Akkermansia muciniphila tdh L-threonine 3-dehydrogenase [B2UMC7]

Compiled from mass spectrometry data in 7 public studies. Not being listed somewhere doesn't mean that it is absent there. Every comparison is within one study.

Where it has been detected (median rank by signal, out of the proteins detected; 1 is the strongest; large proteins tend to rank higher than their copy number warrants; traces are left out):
cultured cells: rank 200 of 1300 (5 studies, 100 to 410)
feces (Mus musculus with Bacteroides caecimuris with Akkermansia muciniphila): rank 1600 of 3900 (1 study)

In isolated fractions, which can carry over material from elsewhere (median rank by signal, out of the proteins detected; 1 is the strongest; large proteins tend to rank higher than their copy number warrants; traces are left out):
cultured cells, EV-free supernatant: rank 130 of 1000 (1 study)

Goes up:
feces of gnotobiotic mice colonized with Bacteroides caecimuris | added Akkermansia muciniphila vs Bacteroides caecimuris alone, in control mice | quantified only in wild type, +Akkermansia (n=6)
feces of gnotobiotic mice colonized with Bacteroides caecimuris | added Akkermansia muciniphila vs Bacteroides caecimuris alone, in Hsp60-deleted mice | quantified only in Hsp60 deletion, +Akkermansia (n=6)

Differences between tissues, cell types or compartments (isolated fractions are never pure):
secreted fractions of Akkermansia muciniphila culture medium | extracellular vesicles vs EV-free supernatant | 1100x lower (n=3)